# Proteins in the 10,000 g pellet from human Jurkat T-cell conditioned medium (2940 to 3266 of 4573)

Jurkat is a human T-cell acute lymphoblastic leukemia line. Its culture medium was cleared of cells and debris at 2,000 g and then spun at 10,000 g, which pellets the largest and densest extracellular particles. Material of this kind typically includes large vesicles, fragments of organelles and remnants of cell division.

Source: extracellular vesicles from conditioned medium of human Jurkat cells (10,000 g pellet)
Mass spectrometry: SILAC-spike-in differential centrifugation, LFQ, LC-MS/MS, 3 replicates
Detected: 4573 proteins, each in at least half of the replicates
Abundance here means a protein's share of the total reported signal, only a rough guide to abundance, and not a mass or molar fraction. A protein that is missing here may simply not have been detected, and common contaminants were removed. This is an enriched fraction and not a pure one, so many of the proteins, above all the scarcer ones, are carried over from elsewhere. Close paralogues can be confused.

gene	amount (ppm)	seen_in	annotated_in
WDR36	17	3/3	nucleus and nucleolus
SLA	17	3/3	cytoplasm and endosome
TRAF6	17	3/3	cytoplasm and cell cortex
MON2	17	3/3	early endosome membrane
TBC1D2B	17	3/3	early endosome
ASAP1	17	3/3	cytoplasm and membrane
COG7	17	3/3	Golgi
SHKBP1	17	3/3	lysosome
ARAP2	17	3/3	cytoplasm
BTN3A3	17	3/3	cell membrane
EXOSC3	17	3/3	cytoplasm and nucleus
SAMD9	17	3/3	cytoplasm
CSNK1G2	17	3/3	cytoplasm and cell cortex
KIF13B	17	3/3	cytoplasm and cytoskeleton
HAUS5	17	3/3	cytoplasm and cytoskeleton
TPRKB	17	3/3	cytoplasm and cytosol
TRIM33	17	3/3	nucleus
EED	17	3/3	nucleus and chromosome
IFT27	17	3/3	cell projection and cilium
NCDN	17	3/3	cytoplasm and cytosol
HOMER2	17	3/3	cytoplasm and cell membrane
RAB3D	17	3/3	cell membrane
MTPAP	17	3/3	cytoplasm and mitochondrion
STAT2	17	2/3	cytoplasm and nucleus
CNR2	17	2/3	cell membrane and cell projection
TIMELESS	17	3/3	nucleus and chromosome
TRAPPC10	17	3/3	Golgi
TTK	17	3/3	
COASY	17	3/3	cytoplasm and mitochondrion
ARMC1	17	3/3	cytoplasm and mitochondrion
ATP6V0A2	17	3/3	cell membrane and endosome membrane
GIMAP6	17	3/3	cytoplasm and cytosol
H2AC21	16	2/3	nucleus and chromosome
STX6	16	3/3	Golgi and recycling endosome membrane
PUS1	16	3/3	mitochondrion and nucleus
PITRM1	16	3/3	mitochondrion
ADPRS	16	3/3	nucleus and cytoplasm
FERMT2	16	3/3	cytoplasm and cell cortex
PRKAR2B	16	3/3	cytoplasm and cell membrane
ADD3	16	3/3	cytoplasm and cytoskeleton
ARMC6	16	2/3	
PRXL2A	16	3/3	cytoplasm and secreted
ERH	16	3/3	nucleus
ARHGAP26	16	3/3	endosome membrane and cytoplasm
YES1	16	3/3	cell membrane and cytoplasm
SPATA2	16	3/3	cytoplasm and nucleus
RPS29	16	3/3	cytoplasm and cytosol
ZNG1B	16	3/3	nucleus
RIDA	16	3/3	cytoplasm and nucleus
DUSP3	16	3/3	nucleus and cytoplasm
DNAJC9	16	3/3	nucleus and cytoplasm
CENPV	16	3/3	chromosome and centromere
PAWR	16	3/3	cytoplasm and nucleus
SMAP	16	3/3	
SPC25	16	2/3	nucleus and chromosome
TRIM41	16	3/3	cytoplasm and nucleus
KPNA6	16	3/3	
FBXL12	16	3/3	
INPP5A	16	3/3	cell membrane and cell projection
TIMM50	16	2/3	mitochondrion and nucleus
TYW3	16	3/3	
NIFK	16	3/3	nucleus and nucleolus
STRN3	16	3/3	cytoplasm and membrane
MED22	16	2/3	nucleus
USP19	16	3/3	endoplasmic reticulum
SYAP1	16	3/3	cytoplasm and perinuclear region
IRGQ	16	3/3	lysosome and cytoplasmic vesicle
SELL	16	3/3	cell membrane
TMEM106B	16	3/3	late endosome membrane and lysosome
CD1C	16	3/3	cell membrane and endosome membrane
COX6B1	16	3/3	mitochondrion
TMEM33	16	3/3	endoplasmic reticulum and melanosome
DCAF8	16	3/3	nucleus and cytoplasm
GINS3	16	3/3	nucleus and chromosome
SSU72	16	3/3	nucleus and cytoplasm
TTC7A	16	3/3	cytoplasm and cell membrane
TBC1D5	16	3/3	endosome membrane and cytoplasmic vesicle
IRAK4	16	3/3	cytoplasm
FKBP2	16	3/3	endoplasmic reticulum
REXO2	16	2/3	mitochondrion and cytoplasm
CSNK1G3	16	3/3	cytoplasm
CAMK2D	16	3/3	cell membrane and sarcolemma
GLTP	16	3/3	cytoplasm
STRBP	16	3/3	cytoplasm
FTSJ3	16	3/3	nucleus and nucleolus
NFATC2	16	3/3	cytoplasm and nucleus
CHMP3	16	3/3	cytoplasm and cytosol
SAP30BP	16	3/3	nucleus
MAP3K4	16	3/3	cytoplasm and perinuclear region
SCRN1	16	3/3	cytoplasm
RALGAPA1	16	3/3	cytoplasm and nucleus
EXOSC2	16	3/3	cytoplasm and nucleus
DDRGK1	16	3/3	endoplasmic reticulum
RPS6KB1	16	3/3	synapse and synaptosome
CA8	15	3/3	
N4BP1	15	3/3	cytoplasm and cytosol
PYCR1	15	3/3	mitochondrion
SCO1	15	3/3	mitochondrion
DDX50	15	3/3	nucleus and nucleolus
PTK2B	15	3/3	cytoplasm and perinuclear region
MYH14	15	3/3	
APOBEC3C	15	2/3	nucleus and cytoplasm
STAG2	15	3/3	nucleus and chromosome
TBC1D1	15	3/3	nucleus
TRAPPC11	15	3/3	Golgi
MYL4	15	3/3	
AQP3	15	3/3	cell membrane and basolateral cell membrane
FUNDC2	15	3/3	mitochondrion and nucleus
GTF2F1	15	3/3	nucleus
CPOX	15	3/3	mitochondrion
CRYL1	15	3/3	cytoplasm
MLH1	15	3/3	nucleus and chromosome
RABL3	15	3/3	
MRTO4	15	3/3	nucleus and nucleolus
ARFIP2	15	3/3	Golgi
ITGAL	15	3/3	cell membrane
RBX1	15	3/3	cytoplasm and nucleus
GOLGA2	15	3/3	Golgi and endoplasmic reticulum
DBR1	15	3/3	nucleus
PBRM1	15	3/3	nucleus
EIF4EBP1	15	3/3	cytoplasm and nucleus
PRPF38A	15	3/3	nucleus
UTP20	15	3/3	nucleus and nucleolus
WBP11	15	3/3	nucleus and cytoplasm
KYAT1	15	3/3	cytoplasm and cytosol
GNGT2	15	3/3	cell membrane
WDR54	15	3/3	vesicle and cytoplasm
POLR2J/POLR2J3	15	3/3	nucleus
HMGN5	15	2/3	nucleus
LZTS1	15	3/3	cytoplasm and cell membrane
COLGALT1	15	3/3	endoplasmic reticulum
CCNB2	15	3/3	
RECK	15	3/3	cell membrane
EXOSC9	15	3/3	cytoplasm and nucleus
CPSF1	15	3/3	nucleus and nucleoplasm
PRKCD	15	3/3	cytoplasm and perinuclear region
PPP2R5C	15	3/3	nucleus and chromosome
SLC25A5	15	3/3	mitochondrion and membrane
ATG101	15	3/3	cytoplasm and preautophagosomal structure
NUDT3	15	3/3	cytoplasm and nucleus
IPO11	15	3/3	cytoplasm and nucleus
PANK4	15	3/3	cytoplasm
EXOSC8	15	3/3	cytoplasm and nucleus
MAD1L1	15	3/3	nucleus and chromosome
SEPTIN3	15	3/3	cytoplasm and cytoskeleton
TBC1D10C	15	3/3	
RRN3	15	2/3	nucleus and nucleolus
NUP133	15	3/3	nucleus and nuclear pore complex
RABIF	15	3/3	
NANP	15	3/3	
LRRC20	15	3/3	
RMND5A	15	3/3	nucleus and nucleoplasm
HIF1AN	15	3/3	nucleus and cytoplasm
FGFR1	15	2/3	cell membrane and nucleus
MSI2	15	3/3	cytoplasm
PPAN	15	3/3	nucleus and nucleolus
MBOAT7	15	3/3	endoplasmic reticulum
AFG3L2	15	3/3	mitochondrion
HMG20B	15	2/3	nucleus and chromosome
CCNYL1	15	3/3	cell membrane
DHX30	15	3/3	cytoplasm and mitochondrion
SCAMP4	15	3/3	membrane
PLCD1	15	3/3	
DHX37	14	2/3	nucleus and nucleolus
DOK1	14	3/3	cytoplasm and nucleus
GNB5	14	2/3	membrane
UBXN7	14	3/3	nucleus
GCSAM	14	3/3	cytoplasm and cell membrane
IVD	14	3/3	mitochondrion
STX11	14	3/3	membrane and Golgi
GTF2F2	14	3/3	nucleus
CGGBP1	14	3/3	nucleus
EIF2B4	14	3/3	cytoplasm and cytosol
RAD50	14	3/3	nucleus and chromosome
CD2BP2	14	3/3	cytoplasm and nucleus
HIRIP3	14	3/3	nucleus
LPP	14	3/3	nucleus and cytoplasm
SPRED2	14	3/3	cell membrane and cytoplasmic vesicle
PDXDC1	14	2/3	
ETNK1	14	3/3	cytoplasm
ATXN3	14	3/3	nucleus and lysosome
NSMAF	14	3/3	
MOB1B	14	3/3	cytoplasm and nucleus
SVIL	14	3/3	cell membrane and cytoplasm
DPY30	14	3/3	nucleus and Golgi
SDF2L1	14	3/3	endoplasmic reticulum
MAP1LC3B/MAP1LC3B2	14	2/3	cytoplasmic vesicle and autophagosome membrane
ELOVL5	14	3/3	endoplasmic reticulum and cell projection
TASOR	14	3/3	nucleus and chromosome
MBTD1	14	2/3	nucleus and chromosome
TSPYL5	14	3/3	
HSDL1	14	3/3	mitochondrion
CHRAC1	14	3/3	nucleus
PTCD3	14	3/3	mitochondrion
MOCS2	14	3/3	cytoplasm and cytosol
SSH2	14	3/3	cytoplasm and cytoskeleton
MAP3K2	14	3/3	cytoplasm and nucleus
BMS1	14	3/3	nucleus and nucleolus
ATRN	14	3/3	cell membrane and secreted
SCML2	14	3/3	nucleus
EIF1AD	14	3/3	nucleus
RNF149	14	3/3	membrane
TICAM2/TMED7	14	3/3	cytoplasm and Golgi
AP1S2	14	3/3	Golgi and cytoplasmic vesicle membrane
FAM107B	14	3/3	
GGA2	14	3/3	Golgi and endosome membrane
SIPA1L2	14	3/3	
TRIM65	14	3/3	cytoplasm
MTMR10	14	3/3	
NEDD8	14	3/3	nucleus
C17orf75	14	3/3	Golgi and cytoplasmic vesicle
STIM1	14	3/3	cell membrane and endoplasmic reticulum
PSMB9	14	3/3	cytoplasm and nucleus
AHNAK	14	3/3	nucleus
KATNAL2	14	2/3	cytoplasm and cytoskeleton
HS1BP3	14	2/3	
HSPG2	14	3/3	secreted and extracellular space
RBM4	14	3/3	nucleus and nucleolus
RAB28	14	2/3	cell membrane and cytoplasm
EVI2B	14	3/3	membrane
CEMIP2	14	3/3	cell membrane
RAB44	14	3/3	cell membrane
NOC4L	14	3/3	nucleus and nucleolus
CCDC43	14	3/3	
AGTPBP1	14	3/3	cytoplasm and cytosol
EXOSC6	14	3/3	cytoplasm and nucleus
NELFCD	14	3/3	nucleus
IFI35	14	3/3	cytoplasm and nucleus
POLR1A	14	3/3	nucleus and nucleolus
CWC22	14	2/3	nucleus
DR1	14	3/3	nucleus
COA6	14	3/3	mitochondrion
ARFGAP1	14	3/3	cytoplasm and Golgi
NDE1	14	3/3	cytoplasm and cytoskeleton
TMED8	14	3/3	
DNMBP	13	3/3	cytoplasm and Golgi
SMYD3	13	3/3	cytoplasm and nucleus
TTYH3	13	3/3	cell membrane
SCRN2	13	3/3	
PPP3CC	13	3/3	mitochondrion
OCIAD2	13	3/3	endosome and mitochondrion
METTL5	13	3/3	nucleus and presynapse
ZC3H14	13	3/3	nucleus and cytoplasm
AAR2	13	3/3	
MELK	13	3/3	cell membrane
TSPAN33	13	3/3	cell membrane and cell junction
ERC1	13	3/3	cytoplasm and cytoskeleton
FADS2	13	3/3	endoplasmic reticulum
STK11	13	3/3	nucleus and cytoplasm
TRMT6	13	3/3	nucleus
ADISSP	13	2/3	secreted
TTC33	13	3/3	
DYNLT1	13	3/3	Golgi and cytoplasm
THG1L	13	3/3	cytoplasm and mitochondrion
TRMT1L	13	3/3	nucleus and nucleolus
SRGN	13	3/3	cytoplasmic granule and cytolytic granule
TUB	13	3/3	cytoplasm and nucleus
CYB5R4	13	3/3	endoplasmic reticulum
GGPS1	13	3/3	cytoplasm and perinuclear region
SPG11	13	3/3	cytoplasm and cytosol
RAB3GAP2	13	3/3	cytoplasm and endoplasmic reticulum
CHIC2	13	3/3	cell membrane and cytoplasmic vesicle
NCAPG2	13	3/3	nucleus
POLR1D	13	3/3	nucleus and nucleolus
GAMT	13	3/3	
RTF2	13	3/3	chromosome
HECTD4	13	3/3	membrane
RAD17	13	3/3	nucleus and chromosome
TCF25	13	3/3	nucleus and cytoplasm
PPP1R11	13	3/3	
MTMR9	13	3/3	cytoplasm and cell projection
H2AZ2/H2AZ1	13	2/3	nucleus and chromosome
DNASE2	13	3/3	lysosome
ASAH1	13	3/3	lysosome and secreted
KCNQ5	13	3/3	cell membrane
RASGRP2	13	2/3	cytoplasm and cytosol
PTGER4	13	3/3	cell membrane
ARRDC1	13	3/3	cell membrane
SMN1	13	2/3	nucleus and gem
PSMG3	13	3/3	
AACS	13	3/3	cytoplasm and cytosol
PLCB2	13	3/3	
ANAPC10	13	3/3	
CWC15	13	3/3	nucleus
AP3M1	13	3/3	Golgi and cytoplasmic vesicle membrane
ARHGAP27	13	3/3	cytoplasm and membrane
CWC27	13	3/3	nucleus
BMPR1A	13	3/3	cell membrane and cell surface
GPX1	13	3/3	cytoplasm and mitochondrion
NUBP1	13	3/3	cytoplasm and nucleus
BRD7	13	2/3	nucleus and chromosome
DNAJC11	13	2/3	mitochondrion
PRPF39	13	3/3	nucleus
SREK1	13	3/3	nucleus
JAGN1	13	3/3	endoplasmic reticulum
STRN4	13	3/3	cytoplasm
DHRS7	13	3/3	endoplasmic reticulum
ALOX5AP	13	2/3	nucleus and endoplasmic reticulum
FMNL3	13	3/3	cytoplasm and cell membrane
CDC16	13	3/3	cytoplasm and cytoskeleton
TSFM	13	3/3	mitochondrion
CASP8	13	3/3	cytoplasm and nucleus
SLC7A6	13	3/3	cell membrane
RNF181	12	3/3	
CTSA	12	3/3	lysosome
HSD17B11	12	3/3	endoplasmic reticulum and lipid droplet
HDAC4	12	3/3	nucleus and cytoplasm
STAMBPL1	12	3/3	
WDR37	12	3/3	cytoplasm and nucleus
IRF2BP2	12	3/3	cytoplasm and nucleus
MRPL47	12	3/3	mitochondrion
CTCF	12	3/3	nucleus and nucleoplasm
KATNB1	12	3/3	cytoplasm and cytoskeleton
BOP1	12	3/3	nucleus and nucleolus
HSD17B7	12	3/3	endoplasmic reticulum
TIMM10	12	3/3	mitochondrion
GTF3C4	12	3/3	nucleus
USP10	12	3/3	cytoplasm and nucleus
WDR55	12	3/3	nucleus and nucleolus
ORC4	12	3/3	nucleus
NUFIP2	12	3/3	nucleus and cytoplasm
CASP7	12	3/3	cytoplasm and cytosol
CYCS	12	2/3	mitochondrion
WWP2	12	3/3	nucleus
EMD	12	3/3	nucleus
HOMER1	12	3/3	cytoplasm and postsynaptic density
UQCRH	12	2/3	mitochondrion